# Protein changes in human OPM2 myeloma cells after 16 h of 3 nM carfilzomib

OPM2 human multiple myeloma cells were exposed to a low dose (3 nM) of the proteasome inhibitor carfilzomib, or to DMSO vehicle, for 16 h. Carfilzomib irreversibly blocks the proteasome's chymotrypsin-like activity. Myeloma cells depend on the proteasome to cope with the heavy load of immunoglobulin they make.

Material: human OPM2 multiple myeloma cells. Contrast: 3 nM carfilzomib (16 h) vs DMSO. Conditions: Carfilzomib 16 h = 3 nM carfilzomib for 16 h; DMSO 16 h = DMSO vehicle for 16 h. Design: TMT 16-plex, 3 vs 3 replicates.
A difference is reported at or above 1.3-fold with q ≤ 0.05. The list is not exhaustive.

Of 6901 proteins tested, 288 were higher and 30 lower in “Carfilzomib 16 h” than in “DMSO 16 h”.

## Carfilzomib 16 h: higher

| Gene name | Protein name | Fold | Same direction in | q |
| --- | --- | --- | --- | --- |
| NFE2L1 | Endoplasmic reticulum membrane sensor NFE2L1 | 9.1× | 3/3 | 4e-05 |
| IER2 | Immediate early response gene 2 protein | 6.2× | 3/3 | 0.0008 |
| HSPA6 | Heat shock 70 kDa protein 6 | 6× | 3/3 | 0.0003 |
| CLU | Clusterin | 4× | 3/3 | 0.0008 |
| NAP1L2 | Nucleosome assembly protein 1-like 2 | 3.7× | 3/3 | 0.001 |
| SRXN1 | Sulfiredoxin-1 | 3.5× | 3/3 | 0.0003 |
| AKIRIN1 | Akirin-1 | 3.5× | 3/3 | 0.001 |
| ATOSA | Atos homolog protein A | 3.2× | 3/3 | 0.003 |
| HMGCR | 3-hydroxy-3-methylglutaryl-coenzyme A reductase | 3.2× | 3/3 | 0.0004 |
| CYBA | Cytochrome b-245 light chain | 3.2× | 3/3 | 0.0008 |
| TTLL7 | Tubulin polyglutamylase TTLL7 | 3× | 3/3 | 0.01 |
| PLEKHB2 | Pleckstrin homology domain-containing family B member 2 | 3× | 3/3 | 0.0008 |
| MARCHF7 | E3 ubiquitin-protein ligase MARCHF7 | 2.9× | 3/3 | 0.0004 |
| SCD | Stearoyl-CoA desaturase | 2.9× | 3/3 | 0.008 |
| ATF3 | Cyclic AMP-dependent transcription factor ATF-3 | 2.9× | 3/3 | 0.003 |
| HSPA1B/HSPA1A | Heat shock 70 kDa protein 1B | 2.8× | 3/3 | 0.0006 |
| HSF2 | Heat shock factor protein 2 | 2.8× | 3/3 | 0.0003 |
| ZFAND5 | AN1-type zinc finger protein 5 | 2.7× | 3/3 | 0.002 |
| GPATCH2L | G patch domain-containing protein 2-like | 2.6× | 3/3 | 0.0004 |
| STK17A | Serine/threonine-protein kinase 17A | 2.6× | 3/3 | 0.0005 |
| EID1 | EP300-interacting inhibitor of differentiation 1 | 2.5× | 3/3 | 0.005 |
| MRFAP1 | MORF4 family-associated protein 1 | 2.5× | 3/3 | 0.002 |
| BAG3 | BAG family molecular chaperone regulator 3 | 2.5× | 3/3 | 0.0006 |
| TSPYL4 | Testis-specific Y-encoded-like protein 4 | 2.4× | 3/3 | 0.0009 |
| AP5S1 | AP-5 complex subunit sigma-1 | 2.4× | 3/3 | 0.001 |
| EIF2AK1 | Eukaryotic translation initiation factor 2-alpha kinase 1 | 2.4× | 3/3 | 0.006 |
| POMP | Proteasome maturation protein | 2.4× | 3/3 | 0.006 |
| CHPF | Chondroitin sulfate synthase 2 | 2.4× | 3/3 | 0.002 |
| SREBF1 | Sterol regulatory element-binding protein 1 | 2.4× | 3/3 | 0.002 |
| CDKN2A | Tumor suppressor ARF | 2.4× | 3/3 | 0.0008 |
| SLBP | Histone RNA hairpin-binding protein | 2.3× | 3/3 | 0.0004 |
| ZNF213 | Zinc finger protein 213 | 2.3× | 3/3 | 0.01 |
| BRF2 | Transcription factor IIIB 50 kDa subunit | 2.3× | 3/3 | 0.0006 |
| ATF6 | Cyclic AMP-dependent transcription factor ATF-6 alpha | 2.3× | 3/3 | 0.002 |
| CDKN1A | Cyclin-dependent kinase inhibitor 1 | 2.3× | 3/3 | 0.001 |
| MOAP1 | Modulator of apoptosis 1 | 2.3× | 3/3 | 0.01 |
| HSPB1 | Heat shock protein beta-1 | 2.2× | 3/3 | 0.04 |
| DUSP5 | Dual specificity protein phosphatase 5 | 2.2× | 3/3 | 0.004 |
| CHPF2 | Chondroitin sulfate glucuronyltransferase | 2.2× | 3/3 | 0.01 |
| EID2 | EP300-interacting inhibitor of differentiation 2 | 2.2× | 3/3 | 0.0006 |
| MAPK6 | Mitogen-activated protein kinase 6 | 2.2× | 3/3 | 0.0008 |
| ODC1 | Ornithine decarboxylase | 2.2× | 3/3 | 0.03 |
| PCLAF | PCNA-associated factor | 2.1× | 3/3 | 0.002 |
| BMP6 | Bone morphogenetic protein 6 | 2.1× | 3/3 | 0.002 |
| UQCRH | Cytochrome b-c1 complex subunit 6, mitochondrial | 2.1× | 3/3 | 0.0008 |
| UBA52 | Ubiquitin-ribosomal protein eL40 fusion protein | 2.1× | 3/3 | 0.001 |
| ZFP36L1 | mRNA decay activator protein ZFP36L1 | 2.1× | 3/3 | 0.007 |
| ABHD3 | Phospholipase ABHD3 | 2.1× | 3/3 | 0.01 |
| FTL | Ferritin light chain | 2.1× | 3/3 | 0.03 |
| TRIM37 | E3 ubiquitin-protein ligase TRIM37 | 2.1× | 3/3 | 0.004 |
| MLF1 | Myeloid leukemia factor 1 | 2× | 3/3 | 0.0008 |
| SIVA1 | Apoptosis regulatory protein Siva | 2× | 3/3 | 0.001 |
| PRAME | Melanoma antigen preferentially expressed in tumors | 2× | 3/3 | 0.008 |
| RRM2 | Ribonucleoside-diphosphate reductase subunit M2 | 2× | 3/3 | 0.0005 |
| ODF2 | Outer dense fiber protein 2 | 2× | 3/3 | 0.001 |
| PNRC2 | Proline-rich nuclear receptor coactivator 2 | 2× | 3/3 | 0.003 |
| PIM2 | Serine/threonine-protein kinase pim-2 | 2× | 3/3 | 0.0008 |
| TMBIM6 | Bax inhibitor 1 | 2× | 3/3 | 0.01 |
| TMEM131 | Transmembrane protein 131 | 2× | 3/3 | 0.001 |
| SREBF2 | Sterol regulatory element-binding protein 2 | 2× | 3/3 | 0.0008 |
| SRGN | Serglycin | 2× | 3/3 | 0.005 |
| WIPF2 | WAS/WASL-interacting protein family member 2 | 2× | 3/3 | 0.006 |
| XBP1 | X-box-binding protein 1 | 1.9× | 3/3 | 0.003 |
| OSER1 | Oxidative stress-responsive serine-rich protein 1 | 1.9× | 3/3 | 0.001 |
| DDIT4 | DNA damage-inducible transcript 4 protein | 1.9× | 3/3 | 0.03 |
| RAD51AP1 | RAD51-associated protein 1 | 1.9× | 3/3 | 0.006 |
| ANAPC11 | Anaphase-promoting complex subunit 11 | 1.9× | 3/3 | 0.002 |
| DDIT3 | DNA damage-inducible transcript 3 protein | 1.9× | 3/3 | 0.01 |
| CCDC14 | Coiled-coil domain-containing protein 14 | 1.9× | 3/3 | 0.002 |
| ORC6 | Origin recognition complex subunit 6 | 1.9× | 3/3 | 0.001 |
| APEX2 | DNA-(apurinic or apyrimidinic site) endonuclease 2 | 1.9× | 3/3 | 0.003 |
| C1orf43 | Protein C1orf43 | 1.9× | 3/3 | 0.02 |
| FAM83G | Protein FAM83G | 1.8× | 3/3 | 0.003 |
| ALKBH6 | Probable RNA/DNA demethylase ALKBH6 | 1.8× | 3/3 | 0.002 |
| ARID5A | AT-rich interactive domain-containing protein 5A | 1.8× | 3/3 | 0.008 |
| KIAA0586 | Protein TALPID3 | 1.8× | 3/3 | 0.001 |
| TNKS | Poly [ADP-ribose] polymerase tankyrase-1 | 1.8× | 3/3 | 0.002 |
| FLNA | Filamin-A | 1.8× | 3/3 | 0.0003 |
| ADIPOR2 | Adiponectin receptor protein 2 | 1.8× | 3/3 | 0.003 |
| CLSPN | Claspin | 1.8× | 3/3 | 0.005 |
| ANAPC16 | Anaphase-promoting complex subunit 16 | 1.8× | 3/3 | 0.004 |
| FAR1 | Fatty acyl-CoA reductase 1 | 1.8× | 3/3 | 0.01 |
| MAGEA12 | Melanoma-associated antigen 12 | 1.8× | 3/3 | 0.004 |
| HMGCS1 | Hydroxymethylglutaryl-CoA synthase, cytoplasmic | 1.8× | 3/3 | 0.0006 |
| MRFAP1L2 | MORF4 family associated protein 1 like 2 | 1.8× | 3/3 | 0.005 |
| HIPK2 | Homeodomain-interacting protein kinase 2 | 1.8× | 3/3 | 0.005 |
| DLG5 | Disks large homolog 5 | 1.8× | 3/3 | 0.007 |
| FNIP1 | Folliculin-interacting protein 1 | 1.8× | 3/3 | 0.006 |
| TRMT112 | Multifunctional methyltransferase subunit TRM112-like protein | 1.8× | 3/3 | 0.003 |
| MAGED1 | Melanoma-associated antigen D1 | 1.8× | 3/3 | 0.0008 |
| RNASEL | 2-5A-dependent ribonuclease | 1.8× | 3/3 | 0.0008 |
| DNAJB1 | DnaJ homolog subfamily B member 1 | 1.8× | 3/3 | 0.003 |
| SDE2 | Splicing regulator SDE2 | 1.8× | 3/3 | 0.004 |
| CCDC28A | Coiled-coil domain-containing protein 28A | 1.8× | 3/3 | 0.003 |
| MAGEH1 | Melanoma-associated antigen H1 | 1.8× | 3/3 | 0.001 |
| MCM10 | Protein MCM10 homolog | 1.7× | 3/3 | 0.0009 |
| SPRTN | DNA-dependent metalloprotease SPRTN | 1.7× | 3/3 | 0.003 |
| SQSTM1 | Sequestosome-1 | 1.7× | 3/3 | 0.002 |
| INVS | Inversin | 1.7× | 3/3 | 0.02 |
| HMOX1 | Heme oxygenase 1 | 1.7× | 3/3 | 0.005 |
| SARAF | Store-operated calcium entry-associated regulatory factor | 1.7× | 3/3 | 0.02 |
| BTBD10 | BTB/POZ domain-containing protein 10 | 1.7× | 3/3 | 0.001 |
| RNF10 | E3 ubiquitin-protein ligase RNF10 | 1.7× | 3/3 | 0.005 |
| TRIM35 | E3 ubiquitin-protein ligase TRIM35 | 1.7× | 3/3 | 0.008 |
| JUND | Transcription factor JunD | 1.7× | 3/3 | 0.004 |
| AKIP1 | A-kinase-interacting protein 1 | 1.7× | 3/3 | 0.007 |
| RRM1 | Ribonucleoside-diphosphate reductase large subunit | 1.7× | 3/3 | 0.001 |
| PDZD11 | PDZ domain-containing protein 11 | 1.7× | 3/3 | 0.005 |
| CDC123 | Translation initiation factor eIF2 assembly protein | 1.7× | 3/3 | 0.0008 |
| NDUFS5 | NADH dehydrogenase [ubiquinone] iron-sulfur protein 5 | 1.7× | 3/3 | 0.01 |
| PJA2 | E3 ubiquitin-protein ligase Praja-2 | 1.7× | 3/3 | 0.004 |
| PALS1 | Protein PALS1 | 1.7× | 3/3 | 0.004 |
| DTL | Denticleless protein homolog | 1.7× | 3/3 | 0.003 |
| HSPH1 | Heat shock protein 105 kDa | 1.7× | 3/3 | 0.003 |
| RNF187 | E3 ubiquitin-protein ligase RNF187 | 1.7× | 3/3 | 0.01 |
| COA4 | Cytochrome c oxidase assembly factor 4 homolog, mitochondrial | 1.6× | 3/3 | 0.01 |
| FLYWCH1 | FLYWCH-type zinc finger-containing protein 1 | 1.6× | 3/3 | 0.001 |
| RNF111 | E3 ubiquitin-protein ligase Arkadia | 1.6× | 3/3 | 0.04 |
| CEBPB | CCAAT/enhancer-binding protein beta | 1.6× | 3/3 | 0.01 |
| UBR3 | E3 ubiquitin-protein ligase UBR3 | 1.6× | 3/3 | 0.03 |
| TAF7 | Transcription initiation factor TFIID subunit 7 | 1.6× | 3/3 | 0.001 |
| MBD4 | Methyl-CpG-binding domain protein 4 | 1.6× | 3/3 | 0.0008 |
| KMT5A | N-lysine methyltransferase KMT5A | 1.6× | 3/3 | 0.002 |
| INO80B | INO80 complex subunit B | 1.6× | 3/3 | 0.01 |
| CREBZF | CREB/ATF bZIP transcription factor | 1.6× | 3/3 | 0.003 |
| NQO2 | Ribosyldihydronicotinamide dehydrogenase [quinone] | 1.6× | 3/3 | 0.005 |
| NET1 | Neuroepithelial cell-transforming gene 1 protein | 1.6× | 3/3 | 0.007 |
| UBALD1 | UBA-like domain-containing protein 1 | 1.6× | 3/3 | 0.04 |
| SASS6 | Spindle assembly abnormal protein 6 homolog | 1.6× | 3/3 | 0.003 |
| ZFAND3 | AN1-type zinc finger protein 3 | 1.6× | 3/3 | 0.02 |
| HSPA8 | Heat shock cognate 71 kDa protein | 1.6× | 3/3 | 0.003 |
| KCTD9 | BTB/POZ domain-containing protein KCTD9 | 1.6× | 3/3 | 0.002 |
| CLIC2 | Chloride intracellular channel protein 2 | 1.6× | 3/3 | 0.008 |
| PTOV1 | Prostate tumor-overexpressed gene 1 protein | 1.6× | 3/3 | 0.02 |
| UFD1 | Ubiquitin recognition factor in ER-associated degradation protein 1 | 1.6× | 3/3 | 0.0009 |
| HERPUD1 | Homocysteine-responsive endoplasmic reticulum-resident ubiquitin-like domain member 1 protein | 1.6× | 3/3 | 0.005 |
| GGNBP2 | Gametogenetin-binding protein 2 | 1.6× | 3/3 | 0.002 |
| MAPRE3 | Microtubule-associated protein RP/EB family member 3 | 1.6× | 3/3 | 0.009 |
| CUL7 | Cullin-7 | 1.6× | 3/3 | 0.02 |
| RBIS | Ribosomal biogenesis factor | 1.6× | 3/3 | 0.001 |
| NQO1 | NAD(P)H dehydrogenase [quinone] 1 | 1.6× | 3/3 | 0.02 |
| NLRP11 | NACHT, LRR and PYD domains-containing protein 11 | 1.6× | 3/3 | 0.03 |
| RBM23 | Probable RNA-binding protein 23 | 1.6× | 3/3 | 0.02 |
| TPGS1 | Tubulin polyglutamylase complex subunit 1 | 1.6× | 3/3 | 0.01 |
| CEP170B | Centrosomal protein of 170 kDa protein B | 1.6× | 3/3 | 0.005 |
| IFRD1 | Interferon-related developmental regulator 1 | 1.6× | 3/3 | 0.01 |
| C14orf119 | Uncharacterized protein C14orf119 | 1.5× | 3/3 | 0.008 |
| TUFT1 | Tuftelin | 1.5× | 3/3 | 0.003 |
| SKA1 | SKA complex subunit 1 | 1.5× | 3/3 | 0.006 |
| BAHD1 | Bromo adjacent homology domain-containing 1 protein | 1.5× | 3/3 | 0.002 |
| DNAJA1 | DnaJ homolog subfamily A member 1 | 1.5× | 3/3 | 0.001 |
| TK1 | Thymidine kinase, cytosolic | 1.5× | 3/3 | 0.002 |
| SIKE1 | Suppressor of IKBKE 1 | 1.5× | 3/3 | 0.01 |
| AKAP9 | A-kinase anchor protein 9 | 1.5× | 3/3 | 0.001 |
| MYBL2 | Myb-related protein B | 1.5× | 3/3 | 0.002 |
| BLZF1 | Golgin-45 | 1.5× | 3/3 | 0.007 |
| CTNNAL1 | Alpha-catulin | 1.5× | 3/3 | 0.005 |
| MIB1 | E3 ubiquitin-protein ligase MIB1 | 1.5× | 3/3 | 0.001 |
| ANLN | Anillin | 1.5× | 3/3 | 0.005 |
| ITPKC | Inositol-trisphosphate 3-kinase C | 1.5× | 3/3 | 0.01 |
| FBXO5 | F-box only protein 5 | 1.5× | 3/3 | 0.005 |
| RELN | Reelin | 1.5× | 3/3 | 0.004 |
| CYREN | Cell cycle regulator of non-homologous end joining | 1.5× | 3/3 | 0.01 |
| MAFG | Transcription factor MafG | 1.5× | 3/3 | 0.03 |
| MYBPC2 | Myosin-binding protein C, fast-type | 1.5× | 3/3 | 0.005 |
| ELF3 | ETS-related transcription factor Elf-3 | 1.5× | 3/3 | 0.02 |
| KCTD5 | BTB/POZ domain-containing protein KCTD5 | 1.5× | 3/3 | 0.003 |
| ETNK1 | Ethanolamine kinase 1 | 1.5× | 3/3 | 0.002 |
| KMT5B | Histone-lysine N-methyltransferase KMT5B | 1.5× | 3/3 | 0.01 |
| MID1IP1 | Mid1-interacting protein 1 | 1.5× | 3/3 | 0.003 |
| CEP104 | Centrosomal protein of 104 kDa | 1.5× | 3/3 | 0.004 |
| DNAJB4 | DnaJ homolog subfamily B member 4 | 1.5× | 3/3 | 0.008 |
| MAGEA6 | Melanoma-associated antigen 6 | 1.5× | 3/3 | 0.007 |
| ACAP3 | Arf-GAP with coiled-coil, ANK repeat and PH domain-containing protein 3 | 1.5× | 3/3 | 0.02 |
| WDR7 | WD repeat-containing protein 7 | 1.5× | 3/3 | 0.006 |
| ZNF746 | Zinc finger protein 746 | 1.5× | 3/3 | 0.03 |
| WEE1 | Wee1-like protein kinase | 1.5× | 3/3 | 0.004 |
| POLA2 | DNA polymerase alpha subunit B | 1.5× | 3/3 | 0.008 |
| DNAJB2 | DnaJ homolog subfamily B member 2 | 1.5× | 3/3 | 0.004 |
| NDEL1 | Nuclear distribution protein nudE-like 1 | 1.5× | 3/3 | 0.005 |
| ATF6B | Cyclic AMP-dependent transcription factor ATF-6 beta | 1.5× | 3/3 | 0.01 |
| TTC31 | Tetratricopeptide repeat protein 31 | 1.5× | 3/3 | 0.009 |
| PARP4 | Protein mono-ADP-ribosyltransferase PARP4 | 1.5× | 3/3 | 0.002 |
| TRAF3IP1 | TRAF3-interacting protein 1 | 1.5× | 3/3 | 0.008 |
| HYCC1 | Hyccin | 1.5× | 3/3 | 0.03 |
| IFI27L2 | Interferon alpha-inducible protein 27-like protein 2 | 1.5× | 3/3 | 0.04 |
| DEF8 | Differentially expressed in FDCP 8 homolog | 1.5× | 3/3 | 0.03 |
| MAP1LC3B/MAP1LC3B2/MAP1LC3A | Microtubule-associated protein 1 light chain 3 beta | 1.5× | 3/3 | 0.03 |
| MORF4L1 | Mortality factor 4-like protein 1 | 1.5× | 3/3 | 0.005 |
| WASF2 | Actin-binding protein WASF2 | 1.5× | 3/3 | 0.01 |
| SERPINH1 | Serpin H1 | 1.5× | 3/3 | 0.02 |
| TRIM44 | Tripartite motif-containing protein 44 | 1.5× | 3/3 | 0.03 |
| CDT1 | DNA replication factor Cdt1 | 1.5× | 3/3 | 0.006 |
| SWT1 | Transcriptional protein SWT1 | 1.4× | 3/3 | 0.007 |
| DNAJB6 | DnaJ homolog subfamily B member 6 | 1.4× | 3/3 | 0.003 |
| DHDDS | Dehydrodolichyl diphosphate synthase complex subunit DHDDS | 1.4× | 3/3 | 0.02 |
| ZNF410 | Zinc finger protein 410 | 1.4× | 3/3 | 0.04 |
| UBL5 | Ubiquitin-like protein 5 | 1.4× | 3/3 | 0.02 |
| ORC1 | Origin recognition complex subunit 1 | 1.4× | 3/3 | 0.004 |
| LARP4 | La-related protein 4 | 1.4× | 3/3 | 0.004 |
| TAX1BP1 | Tax1-binding protein 1 | 1.4× | 3/3 | 0.007 |
| HAUS8 | HAUS augmin-like complex subunit 8 | 1.4× | 3/3 | 0.005 |
| USP33 | Ubiquitin carboxyl-terminal hydrolase 33 | 1.4× | 3/3 | 0.01 |
| TXNDC9 | Thioredoxin domain-containing protein 9 | 1.4× | 3/3 | 0.005 |
| ASB8 | Ankyrin repeat and SOCS box protein 8 | 1.4× | 3/3 | 0.03 |
| RLIM | E3 ubiquitin-protein ligase RLIM | 1.4× | 3/3 | 0.01 |
| ANXA2/ANXA2P2 | Annexin A2 | 1.4× | 3/3 | 0.001 |
| BACH1 | Transcription regulator protein BACH1 | 1.4× | 3/3 | 0.008 |
| PALB2 | Partner and localizer of BRCA2 | 1.4× | 3/3 | 0.03 |
| SCNM1 | Sodium channel modifier 1 | 1.4× | 3/3 | 0.008 |
| HSP90AA1 | Heat shock protein HSP 90-alpha | 1.4× | 3/3 | 0.02 |
| NBR1 | Next to BRCA1 gene 1 protein | 1.4× | 3/3 | 0.006 |
| MORF4L2 | Mortality factor 4-like protein 2 | 1.4× | 3/3 | 0.003 |
| CEP57 | Centrosomal protein of 57 kDa | 1.4× | 3/3 | 0.01 |
| PALLD | Palladin | 1.4× | 3/3 | 0.02 |
| RNF6 | E3 ubiquitin-protein ligase RNF6 | 1.4× | 3/3 | 0.02 |
| SHKBP1 | SH3KBP1-binding protein 1 | 1.4× | 3/3 | 0.02 |
| PWWP2B | PWWP domain-containing protein 2B | 1.4× | 3/3 | 0.03 |
| TSC22D3 | TSC22 domain family protein 3 | 1.4× | 3/3 | 0.02 |
| PLOD1 | Procollagen-lysine,2-oxoglutarate 5-dioxygenase 1 | 1.4× | 3/3 | 0.03 |
| CKAP2 | Cytoskeleton-associated protein 2 | 1.4× | 3/3 | 0.004 |
| CTNNB1 | Catenin beta-1 | 1.4× | 3/3 | 0.007 |
| TTC14 | Tetratricopeptide repeat protein 14 | 1.4× | 3/3 | 0.01 |
| DNAJB9 | DnaJ homolog subfamily B member 9 | 1.4× | 3/3 | 0.01 |
| FOXM1 | Forkhead box protein M1 | 1.4× | 3/3 | 0.02 |
| WSB1 | WD repeat and SOCS box-containing protein 1 | 1.4× | 3/3 | 0.02 |
| DNTTIP2 | Deoxynucleotidyltransferase terminal-interacting protein 2 | 1.4× | 3/3 | 0.005 |
| RNF181 | E3 ubiquitin-protein ligase RNF181 | 1.4× | 3/3 | 0.04 |
| DACH2 | Dachshund homolog 2 | 1.4× | 3/3 | 0.03 |
| CCNK | Cyclin-K | 1.4× | 3/3 | 0.01 |
| RRN3 | RNA polymerase I-specific transcription initiation factor RRN3 | 1.4× | 3/3 | 0.006 |
| UBE4B | Ubiquitin conjugation factor E4 B | 1.4× | 3/3 | 0.008 |
| DVL3 | Segment polarity protein dishevelled homolog DVL-3 | 1.4× | 3/3 | 0.04 |
| RNF34 | E3 ubiquitin-protein ligase RNF34 | 1.4× | 3/3 | 0.02 |
| CEP85 | Centrosomal protein of 85 kDa | 1.4× | 3/3 | 0.003 |
| PELO | Protein pelota homolog | 1.4× | 3/3 | 0.003 |
| TOB1 | Protein Tob1 | 1.4× | 3/3 | 0.04 |
| SNRK | SNF-related serine/threonine-protein kinase | 1.4× | 3/3 | 0.02 |
| PBXIP1 | Pre-B-cell leukemia transcription factor-interacting protein 1 | 1.4× | 3/3 | 0.04 |
| ZFP36 | mRNA decay activator protein ZFP36 | 1.4× | 3/3 | 0.04 |
| RNF146 | E3 ubiquitin-protein ligase RNF146 | 1.4× | 3/3 | 0.05 |
| TCHP | Trichoplein keratin filament-binding protein | 1.4× | 3/3 | 0.02 |
| BRK1 | Protein BRICK1 | 1.4× | 3/3 | 0.01 |
| YPEL5 | Protein yippee-like 5 | 1.4× | 3/3 | 0.02 |
| MLF2 | Myeloid leukemia factor 2 | 1.4× | 3/3 | 0.02 |
| KIF21A | Kinesin-like protein KIF21A | 1.4× | 3/3 | 0.007 |
| GNAS | Guanine nucleotide-binding protein G(s) subunit alpha isoforms short | 1.4× | 3/3 | 0.03 |
| RPS6KC1 | Ribosomal protein S6 kinase delta-1 | 1.4× | 3/3 | 0.006 |
| KIAA1217 | Sickle tail protein homolog | 1.4× | 3/3 | 0.005 |
| SHCBP1 | SHC SH2 domain-binding protein 1 | 1.4× | 3/3 | 0.006 |
| DIAPH3 | Protein diaphanous homolog 3 | 1.4× | 3/3 | 0.005 |
| MIS18A | Protein Mis18-alpha | 1.4× | 3/3 | 0.03 |
| CCDC32 | Coiled-coil domain-containing protein 32 | 1.4× | 3/3 | 0.03 |
| CDR2 | Cerebellar degeneration-related protein 2 | 1.4× | 3/3 | 0.006 |
| PDCL | Phosducin-like protein | 1.4× | 3/3 | 0.008 |
| RRP36 | Ribosomal RNA processing protein 36 homolog | 1.4× | 3/3 | 0.007 |
| SOD1 | Superoxide dismutase [Cu-Zn] | 1.4× | 3/3 | 0.01 |
| ELMO1 | Engulfment and cell motility protein 1 | 1.4× | 3/3 | 0.01 |
| GCLM | Glutamate--cysteine ligase regulatory subunit | 1.4× | 3/3 | 0.03 |
| PHYH | Phytanoyl-CoA dioxygenase, peroxisomal | 1.4× | 3/3 | 0.009 |
| CDK5RAP2 | CDK5 regulatory subunit-associated protein 2 | 1.4× | 3/3 | 0.003 |
| DESI1 | Desumoylating isopeptidase 1 | 1.3× | 3/3 | 0.01 |
| BTRC/FBXW11 | F-box/WD repeat-containing protein 1A | 1.3× | 3/3 | 0.01 |
| KEAP1 | Kelch-like ECH-associated protein 1 | 1.3× | 3/3 | 0.003 |
| GPBP1 | Vasculin | 1.3× | 3/3 | 0.04 |
| MKRN1 | E3 ubiquitin-protein ligase makorin-1 | 1.3× | 3/3 | 0.02 |
| CENPT | Centromere protein T | 1.3× | 3/3 | 0.02 |
| TFE3 | Transcription factor E3 | 1.3× | 3/3 | 0.03 |
| CHP1 | Calcineurin B homologous protein 1 | 1.3× | 3/3 | 0.03 |
| TRAPPC2B/TRAPPC2 | Trafficking protein particle complex subunit 2B | 1.3× | 3/3 | 0.04 |
| DNAJC21 | DnaJ homolog subfamily C member 21 | 1.3× | 3/3 | 0.005 |
| CACYBP | Calcyclin-binding protein | 1.3× | 3/3 | 0.03 |
| KCTD3 | BTB/POZ domain-containing protein KCTD3 | 1.3× | 3/3 | 0.04 |
| SRBD1 | S1 RNA-binding domain-containing protein 1 | 1.3× | 3/3 | 0.04 |
| SPART | Spartin | 1.3× | 3/3 | 0.01 |
| ZNF324 | Zinc finger protein 324A | 1.3× | 3/3 | 0.03 |
| GPANK1 | G patch domain and ankyrin repeat-containing protein 1 | 1.3× | 3/3 | 0.04 |
| FAM111B | Serine protease FAM111B | 1.3× | 3/3 | 0.009 |
| ATG12 | Ubiquitin-like protein ATG12 | 1.3× | 3/3 | 0.03 |
| ATAD2 | ATPase family AAA domain-containing protein 2 | 1.3× | 3/3 | 0.006 |
| KIF22 | Kinesin-like protein KIF22 | 1.3× | 3/3 | 0.007 |
| HYLS1 | Centriolar and ciliogenesis-associated protein HYLS1 | 1.3× | 3/3 | 0.04 |
| PI4K2A | Phosphatidylinositol 4-kinase type 2-alpha | 1.3× | 3/3 | 0.02 |
| DAPK3 | Death-associated protein kinase 3 | 1.3× | 3/3 | 0.03 |
| SENP2 | Sentrin-specific protease 2 | 1.3× | 3/3 | 0.03 |
| LRRC58 | Leucine-rich repeat-containing protein 58 | 1.3× | 3/3 | 0.05 |
| TSPYL1 | Testis-specific Y-encoded-like protein 1 | 1.3× | 3/3 | 0.02 |
| ZBTB7B | Zinc finger and BTB domain-containing protein 7B | 1.3× | 3/3 | 0.02 |

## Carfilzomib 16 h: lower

| Gene | Name | Fold | Same direction in | q |
| --- | --- | --- | --- | --- |
| MELK | Maternal embryonic leucine zipper kinase | 2.7× | 3/3 | 0.006 |
| HOOK2 | Protein Hook homolog 2 | 2.5× | 3/3 | 0.01 |
| IRS2 | Insulin receptor substrate 2 | 2.4× | 3/3 | 0.003 |
| ICA1 | Islet cell autoantigen 1 | 2.2× | 3/3 | 0.001 |
| HYCC2 | Hyccin 2 | 2× | 3/3 | 0.02 |
| RGL2 | Ral guanine nucleotide dissociation stimulator-like 2 | 1.9× | 3/3 | 0.003 |
| RAPGEF1 | Rap guanine nucleotide exchange factor 1 | 1.6× | 3/3 | 0.03 |
| KIAA1586 | E3 SUMO-protein ligase KIAA1586 | 1.6× | 3/3 | 0.05 |
| TARBP1 | tRNA (guanosine(18)-2'-O)-methyltransferase TARBP1 | 1.6× | 3/3 | 0.02 |
| CDC20 | Cell division cycle protein 20 homolog | 1.6× | 3/3 | 0.002 |
| RCBTB2 | RCC1 and BTB domain-containing protein 2 | 1.5× | 3/3 | 0.05 |
| PLK1 | Serine/threonine-protein kinase PLK1 | 1.5× | 3/3 | 0.003 |
| NUCKS1 | Nuclear ubiquitous casein and cyclin-dependent kinase substrate 1 | 1.5× | 3/3 | 0.001 |
| TRAPPC6A | Trafficking protein particle complex subunit 6A | 1.5× | 3/3 | 0.01 |
| TIGD1 | Tigger transposable element-derived protein 1 | 1.5× | 3/3 | 0.05 |
| RGN | Regucalcin | 1.5× | 3/3 | 0.02 |
| RPLP1 | Large ribosomal subunit protein P1 | 1.5× | 3/3 | 0.02 |
| IFT74 | Intraflagellar transport protein 74 homolog | 1.4× | 3/3 | 0.03 |
| ST8SIA4 | CMP-N-acetylneuraminate-poly-alpha-2,8-sialyltransferase | 1.4× | 3/3 | 0.04 |
| ERICH3 | Glutamate-rich protein 3 | 1.4× | 3/3 | 0.01 |
| TCIRG1 | V-type proton ATPase 116 kDa subunit a 3 | 1.4× | 3/3 | 0.03 |
| ITM2C | Integral membrane protein 2C | 1.4× | 3/3 | 0.02 |
| DTX3L | E3 ubiquitin-protein ligase DTX3L | 1.4× | 3/3 | 0.009 |
| REXO5 | RNA exonuclease 5 | 1.4× | 3/3 | 0.05 |
| KLF13 | Krueppel-like factor 13 | 1.4× | 3/3 | 0.003 |
| NUDT18 | 8-oxo-dGDP phosphatase NUDT18 | 1.4× | 3/3 | 0.03 |
| ADGRE5 | Adhesion G protein-coupled receptor E5 | 1.4× | 3/3 | 0.03 |
| HEMGN | Hemogen | 1.4× | 3/3 | 0.04 |
| KCTD15 | BTB/POZ domain-containing protein KCTD15 | 1.3× | 3/3 | 0.04 |
| KIF20A | Kinesin-like protein KIF20A | 1.3× | 3/3 | 0.007 |

NFE2L1, the transcription factor that triggers new proteasome synthesis when degradation is impaired, shows the largest increase, and the proteasome assembly chaperone POMP rises with it. Heat shock and chaperone proteins (HSPA6, HSPA1A/B, BAG3, CLU, HSF2) and the oxidative-stress enzyme SRXN1 also increase, which fits a proteotoxic stress response. Several mitotic proteins, including PLK1, CDC20 and MELK, are lower, which suggests fewer cells in mitosis.